## Proteins in the mitochondria/membrane fraction of human adipocytes differentiated from adipose-derived stem cells (control GapmeR) (rows 1–250 of 2006)

Stem cells isolated from human subcutaneous white adipose tissue were differentiated into adipocytes in culture. They were transfected with a non-targeting control GapmeR on day 8 and harvested several days later, when a mitochondria/membrane fraction was prepared. This fraction served as the input material for immunoprecipitating pyruvate carboxylase, a mitochondrial enzyme that converts pyruvate to oxaloacetate and is a binding partner of the adipocyte long noncoding RNA ADIPINT.

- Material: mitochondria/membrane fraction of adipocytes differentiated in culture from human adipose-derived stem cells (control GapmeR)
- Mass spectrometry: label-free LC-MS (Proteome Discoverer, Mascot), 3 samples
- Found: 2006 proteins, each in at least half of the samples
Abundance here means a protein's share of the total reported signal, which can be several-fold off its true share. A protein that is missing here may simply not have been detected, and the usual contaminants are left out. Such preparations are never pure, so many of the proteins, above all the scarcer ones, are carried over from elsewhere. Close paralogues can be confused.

rank	gene	protein	abundance (%)	seen_in	usual_location
1	PLIN4	Perilipin-4	4.2	3/3	cell membrane and cytoplasm
2	SLC27A3	Long-chain fatty acid transport protein 3	3.2	3/3	mitochondrion
3	ACSL1	Long-chain-fatty-acid--CoA ligase 1	2.6	3/3	mitochondrion and peroxisome
4	HSPA5	Endoplasmic reticulum chaperone BiP	2.4	3/3	endoplasmic reticulum and melanosome
5	VIM	Vimentin	2.2	3/3	cytoplasm and cytoskeleton
6	HSP90B1	Endoplasmin	1.9	3/3	endoplasmic reticulum and sarcoplasmic reticulum lumen
7	COL6A3	Collagen alpha-3(VI) chain	1.5	3/3	secreted and extracellular space
8	ATP5F1A	ATP synthase F(1) complex subunit alpha, mitochondrial	1.5	3/3	mitochondrion and cell membrane
9	CKAP4	Cytoskeleton-associated protein 4	1.4	3/3	endoplasmic reticulum and cell membrane
10	AHNAK	Neuroblast differentiation-associated protein AHNAK	1.4	3/3	nucleus
11	RRBP1	Ribosome-binding protein 1	1.3	3/3	endoplasmic reticulum
12	FASN	Fatty acid synthase	1.3	3/3	cytoplasm and melanosome
13	HNRNPC	Heterogeneous nuclear ribonucleoproteins C1/C2	1.2	3/3	nucleus
14	COL3A1	Collagen alpha-1(III) chain	1.2	3/3	secreted and extracellular space
15	SLC25A6	ADP/ATP translocase 3	1.1	3/3	mitochondrion and membrane
16	HADHA	Trifunctional enzyme subunit alpha, mitochondrial	0.95	3/3	mitochondrion
17	ASPH	Aspartyl/asparaginyl beta-hydroxylase	0.95	3/3	endoplasmic reticulum and sarcoplasmic reticulum membrane
18	ATP5F1B	ATP synthase F(1) complex subunit beta, mitochondrial	0.94	3/3	mitochondrion
19	HSPD1	60 kDa heat shock protein, mitochondrial	0.9	3/3	mitochondrion
20	AOC3	Amine oxidase [copper-containing] 3	0.87	3/3	cell membrane
21	SCD	Stearoyl-CoA desaturase	0.86	3/3	endoplasmic reticulum
22	LRP1	Prolow-density lipoprotein receptor-related protein 1	0.85	3/3	cell membrane and membrane
23	SPTAN1	Spectrin alpha chain, non-erythrocytic 1	0.78	3/3	cytoplasm and cytoskeleton
24	SPTBN1	Spectrin beta chain, non-erythrocytic 1	0.77	3/3	cytoplasm and cytoskeleton
25	CD36	Platelet glycoprotein 4	0.73	3/3	cell membrane and membrane raft
26	P4HB	Protein disulfide-isomerase	0.72	3/3	endoplasmic reticulum and melanosome
27	PDIA3	Protein disulfide-isomerase A3	0.69	3/3	endoplasmic reticulum and melanosome
28	HADHB	Trifunctional enzyme subunit beta, mitochondrial	0.66	3/3	mitochondrion and endoplasmic reticulum
29	SERPINH1	Serpin H1	0.6	3/3	endoplasmic reticulum
30	CANX	Calnexin	0.6	3/3	endoplasmic reticulum and mitochondrion
31	ACADVL	Very long-chain specific acyl-CoA dehydrogenase, mitochondrial	0.58	3/3	mitochondrion
32	SLC25A3	Solute carrier family 25 member 3	0.58	3/3	mitochondrion
33	RTN4	Reticulon-4	0.57	3/3	endoplasmic reticulum and cell membrane
34	LETM1	Mitochondrial proton/calcium exchanger protein	0.55	3/3	mitochondrion
35	CS	Citrate synthase, mitochondrial	0.54	3/3	mitochondrion
36	CLTC	Clathrin heavy chain 1	0.52	3/3	cytoplasmic vesicle membrane and membrane
37	CALR	Calreticulin	0.52	3/3	endoplasmic reticulum and cytoplasm
38	HSD17B4	Peroxisomal multifunctional enzyme type 2	0.48	3/3	peroxisome
39	HSPA8	Heat shock cognate 71 kDa protein	0.48	3/3	cytoplasm and melanosome
40	ACAA2	3-ketoacyl-CoA thiolase, mitochondrial	0.47	3/3	mitochondrion
41	COL1A1	Collagen alpha-1(I) chain	0.43	3/3	secreted and extracellular space
42	DLAT	Dihydrolipoyllysine-residue acetyltransferase component of pyruvate dehydrogenase complex, mitochondrial	0.42	3/3	mitochondrion
43	ACO2	Aconitate hydratase, mitochondrial	0.42	3/3	mitochondrion
44	ANPEP	Aminopeptidase N	0.4	3/3	cell membrane
45	HSPA9	Stress-70 protein, mitochondrial	0.4	3/3	mitochondrion and nucleus
46	ANXA2	Annexin A2	0.39	3/3	secreted and extracellular space
47	IMMT	MICOS complex subunit MIC60	0.39	3/3	mitochondrion
48	PC	Pyruvate carboxylase, mitochondrial	0.39	3/3	mitochondrion
49	PLIN1	Perilipin-1	0.38	3/3	endoplasmic reticulum and lipid droplet
50	KTN1	Kinectin	0.37	3/3	endoplasmic reticulum
51	MDH2	Malate dehydrogenase, mitochondrial	0.36	3/3	mitochondrion
52	PDIA4	Protein disulfide-isomerase A4	0.36	3/3	endoplasmic reticulum and melanosome
53	EPHX1	Epoxide hydrolase 1	0.33	3/3	microsome membrane and endoplasmic reticulum
54	LRPPRC	Leucine-rich PPR motif-containing protein, mitochondrial	0.33	3/3	mitochondrion and nucleus
55	MYOF	Myoferlin	0.32	3/3	cell membrane and nucleus
56	ITGB1	Integrin beta-1	0.32	3/3	cell membrane and cell projection
57	GANAB	Neutral alpha-glucosidase AB	0.32	3/3	endoplasmic reticulum and Golgi
58	EEF1A1	Elongation factor 1-alpha 1	0.32	3/3	cytoplasm and nucleus
59	NNT	NAD(P) transhydrogenase, mitochondrial	0.3	3/3	mitochondrion
60	HYOU1	Hypoxia up-regulated protein 1	0.29	3/3	endoplasmic reticulum
61	ANXA1	Annexin A1	0.28	3/3	nucleus and cytoplasm
62	TLN1	Talin-1	0.28	3/3	cell projection and ruffle membrane
63	RPN1	Dolichyl-diphosphooligosaccharide--protein glycosyltransferase subunit 1	0.27	3/3	endoplasmic reticulum and melanosome
64	APMAP	Adipocyte plasma membrane-associated protein	0.27	3/3	membrane
65	PLEC	Plectin	0.26	3/3	cytoplasm and cytoskeleton
66	LMNA	Prelamin-A/C	0.26	3/3	nucleus and nucleoplasm
67	TECR	Very-long-chain enoyl-CoA reductase	0.25	3/3	endoplasmic reticulum
68	DLD	Dihydrolipoyl dehydrogenase, mitochondrial	0.24	3/3	mitochondrion and nucleus
69	ATP2A2	Sarcoplasmic/endoplasmic reticulum calcium ATPase 2	0.24	3/3	endoplasmic reticulum and sarcoplasmic reticulum membrane
70	DHCR7	7-dehydrocholesterol reductase	0.23	3/3	endoplasmic reticulum
71	ACSF2	Medium-chain acyl-CoA ligase ACSF2, mitochondrial	0.23	3/3	mitochondrion
72	PPIB	Peptidyl-prolyl cis-trans isomerase B	0.23	3/3	virion and endoplasmic reticulum
73	SLC25A1	Tricarboxylate transport protein, mitochondrial	0.23	3/3	mitochondrion
74	DECR1	2,4-dienoyl-CoA reductase [(3E)-enoyl-CoA-producing], mitochondrial	0.23	3/3	mitochondrion
75	PRKCSH	Glucosidase 2 subunit beta	0.22	3/3	endoplasmic reticulum
76	ESYT1	Extended synaptotagmin-1	0.22	3/3	endoplasmic reticulum and cell membrane
77	HADH	Hydroxyacyl-coenzyme A dehydrogenase, mitochondrial	0.21	3/3	mitochondrion
78	CD248	Endosialin	0.21	3/3	membrane
79	VDAC2	Non-selective voltage-gated ion channel VDAC2	0.21	3/3	mitochondrion and membrane
80	POR	NADPH--cytochrome P450 reductase	0.21	3/3	endoplasmic reticulum
81	COL1A2	Collagen alpha-2(I) chain	0.21	3/3	secreted and extracellular space
82	MGST1	Microsomal glutathione S-transferase 1	0.21	3/3	endoplasmic reticulum and mitochondrion
83	COL6A1	Collagen alpha-1(VI) chain	0.21	3/3	secreted and extracellular space
84	UTRN	Utrophin	0.21	3/3	postsynaptic cell membrane and cytoplasm
85	PHB1	Prohibitin 1	0.2	3/3	mitochondrion and nucleus
86	COL6A2	Collagen alpha-2(VI) chain	0.2	3/3	secreted and extracellular space
87	TLN2	Talin-2	0.2	3/3	cytoplasm and cell junction
88	RAB1A	Ras-related protein Rab-1A	0.19	3/3	Golgi and endoplasmic reticulum
89	HSD17B12	Very-long-chain 3-oxoacyl-CoA reductase	0.19	3/3	endoplasmic reticulum
90	HSP90AA1	Heat shock protein HSP 90-alpha	0.19	3/3	nucleus and cytoplasm
91	TUBA1C	Tubulin alpha-1C chain	0.18	3/3	cytoplasm and cytoskeleton
92	RPL11	Large ribosomal subunit protein uL5	0.18	3/3	nucleus and nucleolus
93	H2BC18	Histone H2B type 2-F	0.18	3/3	nucleus and chromosome
94	PDIA6	Protein disulfide-isomerase A6	0.17	3/3	endoplasmic reticulum and cell membrane
95	ETFB	Electron transfer flavoprotein subunit beta	0.17	3/3	mitochondrion
96	CTSD	Cathepsin D	0.17	3/3	lysosome and melanosome
97	VDAC1	Non-selective voltage-gated ion channel VDAC1	0.16	3/3	mitochondrion and cell membrane
98	PHB2	Prohibitin-2	0.16	3/3	mitochondrion and cytoplasm
99	P4HA2	Prolyl 4-hydroxylase subunit alpha-2	0.16	3/3	endoplasmic reticulum
100	RPL4	Large ribosomal subunit protein uL4	0.16	3/3	cytoplasm
101	ACACB	Acetyl-CoA carboxylase 2	0.16	3/3	mitochondrion
102	ACADM	Medium-chain specific acyl-CoA dehydrogenase, mitochondrial	0.16	3/3	mitochondrion
103	PITRM1	Presequence protease, mitochondrial	0.15	3/3	mitochondrion
104	NSDHL	Sterol-4-alpha-carboxylate 3-dehydrogenase, decarboxylating	0.15	3/3	endoplasmic reticulum and lipid droplet
105	ALDOA	Fructose-bisphosphate aldolase A	0.15	3/3	cytoplasm and myofibril
106	LPCAT3	Lysophospholipid acyltransferase 5	0.15	3/3	endoplasmic reticulum
107	APOE	Apolipoprotein E	0.15	3/3	secreted and extracellular space
108	NOMO2	BOS complex subunit NOMO2	0.15	3/3	endoplasmic reticulum
109	ADIPOQ	Adiponectin	0.15	3/3	secreted
110	COX4I1	Cytochrome c oxidase subunit 4 isoform 1, mitochondrial	0.15	3/3	mitochondrion
111	NDUFS1	NADH-ubiquinone oxidoreductase 75 kDa subunit, mitochondrial	0.15	3/3	mitochondrion
112	ETFA	Electron transfer flavoprotein subunit alpha, mitochondrial	0.15	3/3	mitochondrion
113	HK1	Hexokinase-1	0.14	3/3	mitochondrion and cytoplasm
114	ARL6IP5	PRA1 family protein 3	0.14	3/3	endoplasmic reticulum and cell membrane
115	CYB5R3	NADH-cytochrome b5 reductase 3	0.14	3/3	endoplasmic reticulum and mitochondrion
116	PYGL	Glycogen phosphorylase, liver form	0.14	3/3	cytoplasm and cytosol
117	ACLY	ATP-citrate synthase	0.14	3/3	cytoplasm and cytosol
118	ACOT1	Acyl-coenzyme A thioesterase 1	0.14	3/3	cytoplasm and cytosol
119	UBA52	Ubiquitin-ribosomal protein eL40 fusion protein	0.14	3/3	cytoplasm and nucleus
120	SCARB2	Lysosome membrane protein 2	0.14	3/3	lysosome
121	COL4A1	Collagen alpha-1(IV) chain	0.13	3/3	secreted and extracellular space
122	ECH1	Delta(3,5)-Delta(2,4)-dienoyl-CoA isomerase, mitochondrial	0.13	3/3	mitochondrion and peroxisome
123	ETFDH	Electron transfer flavoprotein-ubiquinone oxidoreductase, mitochondrial	0.13	3/3	mitochondrion
124	CSPG4	Chondroitin sulfate proteoglycan 4	0.13	3/3	cell membrane and apical cell membrane
125	CAV1	Caveolin-1	0.13	3/3	Golgi and cell membrane
126	PRXL2A	Peroxiredoxin-like 2A	0.13	3/3	cytoplasm and secreted
127	DLST	Dihydrolipoyllysine-residue succinyltransferase component of 2-oxoglutarate dehydrogenase complex, mitochondrial	0.13	3/3	mitochondrion and nucleus
128	PRKDC	DNA-dependent protein kinase catalytic subunit	0.13	3/3	nucleus and nucleolus
129	HSDL2	Hydroxysteroid dehydrogenase-like protein 2	0.13	3/3	peroxisome and mitochondrion
130	UGGT1	UDP-glucose:glycoprotein glucosyltransferase 1	0.13	3/3	endoplasmic reticulum
131	LRRC59	Leucine-rich repeat-containing protein 59	0.13	3/3	microsome membrane and endoplasmic reticulum
132	GAPDH	Glyceraldehyde-3-phosphate dehydrogenase	0.12	3/3	cytoplasm and cytosol
133	CAVIN1	Caveolae-associated protein 1	0.12	3/3	membrane and caveola
134	ADAM12	Disintegrin and metalloproteinase domain-containing protein 12	0.12	3/3	cell membrane and secreted
135	LIPE	Hormone-sensitive lipase	0.12	3/3	cell membrane and membrane
136	CAT	Catalase	0.12	3/3	peroxisome
137	RPL6	Large ribosomal subunit protein eL6	0.12	3/3	cytoplasm and cytosol
138	AIFM1	Apoptosis-inducing factor 1, mitochondrial	0.12	3/3	mitochondrion and cytoplasm
139	MIA3	Transport and Golgi organization protein 1 homolog	0.12	3/3	endoplasmic reticulum
140	HK2	Hexokinase-2	0.12	3/3	mitochondrion and cytoplasm
141	DYNC1H1	Cytoplasmic dynein 1 heavy chain 1	0.12	3/3	cytoplasm and cytoskeleton
142	MTDH	Protein LYRIC	0.12	3/3	endoplasmic reticulum and nucleus
143	TUFM	Elongation factor Tu, mitochondrial	0.11	3/3	mitochondrion
144	TUBB	Tubulin beta chain	0.11	3/3	cytoplasm and cytoskeleton
145	FLNA	Filamin-A	0.11	3/3	cytoplasm and cell cortex
146	AP2B1	AP-2 complex subunit beta	0.11	3/3	cell membrane and membrane
147	AP2A1	AP-2 complex subunit alpha-1	0.11	3/3	cell membrane and membrane
148	BCAP31	B-cell receptor-associated protein 31	0.11	3/3	endoplasmic reticulum
149	LAMP1	Lysosome-associated membrane glycoprotein 1	0.11	3/3	lysosome and endosome membrane
150	UQCRC2	Cytochrome b-c1 complex subunit 2, mitochondrial	0.11	3/3	mitochondrion
151	RPN2	Dolichyl-diphosphooligosaccharide--protein glycosyltransferase subunit 2	0.11	3/3	endoplasmic reticulum
152	HSPG2	Basement membrane-specific heparan sulfate proteoglycan core protein	0.11	3/3	secreted and extracellular space
153	OGDH	2-oxoglutarate dehydrogenase complex component E1	0.11	3/3	mitochondrion and nucleus
154	RETSAT	All-trans-retinol 13,14-reductase	0.11	3/3	endoplasmic reticulum
155	CD44	CD44 antigen	0.1	3/3	cell membrane and cell projection
156	VAT1	Synaptic vesicle membrane protein VAT-1 homolog	0.1	3/3	cytoplasm and mitochondrion
157	GLG1	Golgi apparatus protein 1	0.1	3/3	Golgi and cytoplasm
158	PCYOX1	Prenylcysteine oxidase 1	0.1	3/3	lysosome
159	FABP4	Fatty acid-binding protein, adipocyte	0.1	3/3	cytoplasm and nucleus
160	FKBP9	Peptidyl-prolyl cis-trans isomerase FKBP9	0.099	3/3	endoplasmic reticulum
161	ECHS1	Enoyl-CoA hydratase, mitochondrial	0.099	3/3	mitochondrion
162	ALDH1L2	Mitochondrial 10-formyltetrahydrofolate dehydrogenase	0.098	3/3	mitochondrion
163	CLPTM1	Putative lipid scramblase CLPTM1	0.098	3/3	membrane
164	SDHA	Succinate dehydrogenase [ubiquinone] flavoprotein subunit, mitochondrial	0.098	3/3	mitochondrion
165	MME	Neprilysin	0.096	3/3	cell membrane
166	LSS	Lanosterol synthase	0.096	3/3	endoplasmic reticulum
167	ACSL3	Fatty acid CoA ligase Acsl3	0.095	3/3	mitochondrion and peroxisome
168	HSP90AB1	Heat shock protein HSP 90-beta	0.093	3/3	cytoplasm and melanosome
169	DSP	Desmoplakin	0.091	3/3	cell junction and desmosome
170	UQCRC1	Cytochrome b-c1 complex subunit 1, mitochondrial	0.09	3/3	mitochondrion
171	PGRMC1	Membrane-associated progesterone receptor component 1	0.089	3/3	microsome membrane and smooth endoplasmic reticulum membrane
172	LDHA	L-lactate dehydrogenase A chain	0.088	3/3	cytoplasm
173	ATP2B4	Plasma membrane calcium-transporting ATPase 4	0.087	3/3	cell membrane and cell projection
174	IARS2	Isoleucine--tRNA ligase, mitochondrial	0.086	3/3	mitochondrion
175	ALDH4A1	Delta-1-pyrroline-5-carboxylate dehydrogenase, mitochondrial	0.084	3/3	mitochondrion
176	ACAT1	Acetyl-CoA acetyltransferase, mitochondrial	0.084	3/3	mitochondrion
177	GPNMB	Transmembrane glycoprotein NMB	0.084	3/3	cell membrane and melanosome membrane
178	ERP44	Endoplasmic reticulum resident protein 44	0.083	3/3	endoplasmic reticulum
179	MARCKS	Myristoylated alanine-rich C-kinase substrate	0.082	3/3	cell membrane and cytoplasm
180	AP2M1	AP-2 complex subunit mu	0.082	3/3	cell membrane and membrane
181	ACTN4	Alpha-actinin-4	0.082	3/3	nucleus and cytoplasm
182	H4C1	Histone H4	0.081	3/3	nucleus and chromosome
183	VKORC1L1	Vitamin K epoxide reductase complex subunit 1-like protein 1	0.08	3/3	endoplasmic reticulum
184	IGF2R	Cation-independent mannose-6-phosphate receptor	0.08	3/3	Golgi and endosome membrane
185	ERLIN2	Erlin-2	0.08	3/3	endoplasmic reticulum
186	GPD1	Glycerol-3-phosphate dehydrogenase [NAD(+)], cytoplasmic	0.079	3/3	cytoplasm
187	MTCH2	Mitochondrial carrier homolog 2	0.079	3/3	mitochondrion
188	GOLGB1	Golgin subfamily B member 1	0.079	3/3	Golgi
189	LNPK	Endoplasmic reticulum junction formation protein lunapark	0.078	3/3	endoplasmic reticulum
190	SLC25A5	ADP/ATP translocase 2	0.078	3/3	mitochondrion and membrane
191	RCN1	Reticulocalbin-1	0.078	3/3	endoplasmic reticulum
192	NIPSNAP2	Protein NipSnap homolog 2	0.077	3/3	mitochondrion
193	SCAMP3	Secretory carrier-associated membrane protein 3	0.076	3/3	membrane
194	ALDH2	Aldehyde dehydrogenase, mitochondrial	0.075	3/3	mitochondrion
195	RPL7	Large ribosomal subunit protein uL30	0.075	3/3	cytoplasm
196	LONP1	Lon protease homolog, mitochondrial	0.074	3/3	mitochondrion
197	STOM	Stomatin	0.074	3/3	cell membrane and cytoplasm
198	SEC61A1	Protein transport protein Sec61 subunit alpha isoform 1	0.073	3/3	endoplasmic reticulum
199	LGALS1	Galectin-1	0.073	3/3	secreted and extracellular space
200	COL4A2	Collagen alpha-2(IV) chain	0.073	3/3	secreted and extracellular space
201	ARF3	ADP-ribosylation factor 3	0.073	3/3	Golgi and cytoplasm
202	GBE1	1,4-alpha-glucan-branching enzyme	0.072	3/3	
203	ATP1A1	Sodium/potassium-transporting ATPase subunit alpha-1	0.071	3/3	cell membrane and basolateral cell membrane
204	PGM1	Phosphoglucomutase-1	0.071	3/3	cytoplasm
205	SND1	Staphylococcal nuclease domain-containing protein 1	0.07	3/3	cytoplasm and nucleus
206	PDHA1	Pyruvate dehydrogenase E1 component subunit alpha, somatic form, mitochondrial	0.07	3/3	mitochondrion
207	STOML2	Stomatin-like protein 2, mitochondrial	0.07	3/3	cell membrane and mitochondrion
208	ATP5F1C	ATP synthase F(1) complex subunit gamma, mitochondrial	0.069	3/3	mitochondrion
209	MCAM	Cell surface glycoprotein MUC18	0.069	3/3	membrane
210	RPL7A	Large ribosomal subunit protein eL8	0.068	3/3	cytoplasm
211	PYGB	Glycogen phosphorylase, brain form	0.068	3/3	
212	VCL	Vinculin	0.068	3/3	cell membrane and cell junction
213	MAP4	Microtubule-associated protein 4	0.068	3/3	cytoplasm and cytoskeleton
214	KYAT3	Kynurenine--oxoglutarate transaminase 3	0.068	3/3	
215	ILF3	Interleukin enhancer-binding factor 3	0.067	3/3	nucleus and nucleolus
216	EHD2	EH domain-containing protein 2	0.067	3/3	cell membrane and membrane
217	SLC25A20	Mitochondrial carnitine/acylcarnitine carrier protein	0.066	3/3	mitochondrion
218	GLUD1	Glutamate dehydrogenase 1, mitochondrial	0.065	3/3	mitochondrion and endoplasmic reticulum
219	LNPEP	Leucyl-cystinyl aminopeptidase	0.065	3/3	cell membrane and secreted
220	MSN	Moesin	0.065	3/3	cell membrane and cytoplasm
221	CLMN	Calmin	0.065	3/3	membrane
222	ANXA5	Annexin A5	0.064	3/3	
223	EIF4G3	Eukaryotic translation initiation factor 4 gamma 3	0.064	2/3	
224	RAB2A	Ras-related protein Rab-2A	0.064	3/3	endoplasmic reticulum and melanosome
225	RAB7A	Ras-related protein Rab-7a	0.062	3/3	cytoplasmic vesicle and phagosome membrane
226	ACSL4	Long-chain-fatty-acid--CoA ligase 4	0.062	3/3	mitochondrion and peroxisome
227	COL5A1	Collagen alpha-1(V) chain	0.062	3/3	secreted and extracellular space
228	HSPA1A	Heat shock 70 kDa protein 1A	0.061	3/3	cytoplasm and nucleus
229	MGST3	Glutathione S-transferase 3, mitochondrial	0.061	3/3	mitochondrion
230	STBD1	Starch-binding domain-containing protein 1	0.06	3/3	preautophagosomal structure membrane and endoplasmic reticulum
231	COLGALT1	Procollagen galactosyltransferase 1	0.06	3/3	endoplasmic reticulum
232	PDHB	Pyruvate dehydrogenase E1 component subunit beta, mitochondrial	0.059	3/3	mitochondrion
233	AP1B1	AP-1 complex subunit beta-1	0.059	3/3	Golgi and cytoplasmic vesicle
234	ACAA1	3-ketoacyl-CoA thiolase, peroxisomal	0.059	3/3	peroxisome
235	DHCR24	Delta(24)-sterol reductase	0.059	3/3	endoplasmic reticulum and Golgi
236	ATAD3A	ATPase family AAA domain-containing protein 3A	0.059	3/3	mitochondrion
237	AKAP12	A-kinase anchor protein 12	0.058	3/3	cytoplasm and cell cortex
238	STT3A	Dolichyl-diphosphooligosaccharide--protein glycosyltransferase subunit STT3A	0.058	3/3	endoplasmic reticulum
239	ACACA	Acetyl-CoA carboxylase 1	0.058	3/3	cytoplasm and cytosol
240	PKM	Pyruvate kinase PKM	0.058	3/3	cytoplasm and nucleus
241	ATP5PO	ATP synthase peripheral stalk subunit OSCP, mitochondrial	0.058	3/3	mitochondrion
242	GOLGA4	Golgin subfamily A member 4	0.057	3/3	cytoplasm and Golgi
243	ALDH3A2	Aldehyde dehydrogenase family 3 member A2	0.057	3/3	microsome membrane and endoplasmic reticulum
244	ALDH1B1	Aldehyde dehydrogenase X, mitochondrial	0.057	3/3	mitochondrion
245	TMT1A	Thiol S-methyltransferase TMT1A	0.057	3/3	lipid droplet and endoplasmic reticulum
246	IQGAP1	Ras GTPase-activating-like protein IQGAP1	0.056	3/3	cell membrane and nucleus
247	BCL2L13	Bcl-2-like protein 13	0.055	3/3	mitochondrion and nucleus
248	EPB41L3	Band 4.1-like protein 3	0.055	3/3	cytoplasm and cytoskeleton
249	EPB41L2	Band 4.1-like protein 2	0.055	3/3	cytoplasm and cytoskeleton
250	MYADM	Myeloid-associated differentiation marker	0.055	3/3	membrane

The fraction is crude rather than purely mitochondrial. Mitochondrial fatty acid oxidation and ATP synthase proteins (HADHA, HADHB, ACADVL, ATP5F1A, ATP5F1B) sit near the top together with endoplasmic reticulum chaperones (HSPA5, HSP90B1, CANX, CALR), lipid droplet perilipins (PLIN4, PLIN1) and extracellular collagens. Pyruvate carboxylase itself ranks among the more abundant proteins, alongside other adipocyte lipid-handling proteins such as ACSL1, FASN, SCD and CD36. Values are each protein's share of the total measured intensity, not absolute amounts.